## Mesocricetus auratus Pycr2 – Pyrroline-5-carboxylate reductase

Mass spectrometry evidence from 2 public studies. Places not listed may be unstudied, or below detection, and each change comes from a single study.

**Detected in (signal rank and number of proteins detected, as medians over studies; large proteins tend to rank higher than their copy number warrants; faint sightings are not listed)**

inferior colliculus — no. 1200 of 5000 (1 study)
BHK-21 cells — no. 1500 of 7000 (1 study)

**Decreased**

4 °C cold exposure vs 37 °C, in hamster BHK-21 fibroblast cells: 1.3-fold (n=4)